Enoyl reductase (ER) domain-containing protein (LOC100775182), Glycine max

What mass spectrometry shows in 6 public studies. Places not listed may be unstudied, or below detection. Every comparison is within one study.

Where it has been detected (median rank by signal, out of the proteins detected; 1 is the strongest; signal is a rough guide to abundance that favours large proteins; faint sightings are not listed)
  tofu — no. 330 of 1300 (1 study)
  seed — no. 550 of 3500 (1 study)
  miso (microbial community with Glycine max) — no. 380 of 1200 (1 study)
  radicle — no. 710 of 3100 (1 study)
  alternative protein food — no. 870 of 4300 (1 study)
  tempeh (microbial community with Glycine max) — no. 640 of 1100 (1 study)
  root — no. 1600 of 5500 (1 study)
  leaf — no. 2100 of 7200 (1 study)